# Chlorocebus sabaeus ELAV-like protein (ELAVL1)

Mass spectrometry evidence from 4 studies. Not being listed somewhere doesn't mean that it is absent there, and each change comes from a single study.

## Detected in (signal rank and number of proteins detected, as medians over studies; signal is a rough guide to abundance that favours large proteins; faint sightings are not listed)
• COS-7 cells  rank 380 of 7900 (1 study)
• Vero E6 cells (Chlorocebus sabaeus with Severe acute respiratory syndrome coronavirus 2)  rank 720 of 4400 (3 studies, 260 to 1800)
• Vero E6 cells  rank 1100 of 5100 (2 studies, 780 to 1300)